# Signal peptidase complex subunit 2 (NCU00965), Neurospora crassa [Q7SGF7]

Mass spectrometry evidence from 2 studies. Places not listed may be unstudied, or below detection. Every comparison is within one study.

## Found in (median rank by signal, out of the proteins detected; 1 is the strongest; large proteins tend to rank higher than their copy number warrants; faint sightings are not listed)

- mycelium | no. 1600 of 3600 (1 study)
- conidia | no. 1700 of 3600 (1 study)
- cultured cells | no. 1600 of 2800 (1 study)